# Brain biogenic amines in 5-day-old versus newly emerged honeybee (Apis mellifera) workers

This comparison follows workers to day 5 of adult life, near the end of the phase in which the gut microbiota becomes established, and contrasts their pooled brains with those of newly emerged bees. Targeted LC-MS/MS measured six biogenic amines and related metabolites, including octopamine, tyramine, dopamine, serotonin and kynurenine.

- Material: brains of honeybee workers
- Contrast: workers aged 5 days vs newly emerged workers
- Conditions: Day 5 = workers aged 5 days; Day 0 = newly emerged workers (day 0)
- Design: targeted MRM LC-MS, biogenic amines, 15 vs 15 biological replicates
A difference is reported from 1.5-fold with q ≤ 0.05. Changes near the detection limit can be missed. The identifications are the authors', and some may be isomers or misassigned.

Of 6 compounds compared, none was higher and 3 lower in “Day 5” than in “Day 0”.

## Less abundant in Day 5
Name	Fold	Replicates agreeing	q
Tyramine	3.8×	15/15	7e-14
Dopamine	1.7×	14/15	0.002
Octopamine	1.6×	14/15	0.0007

Tyramine, dopamine and octopamine, which are all derived from tyrosine, are lower by day 5. Tyramine again changes most.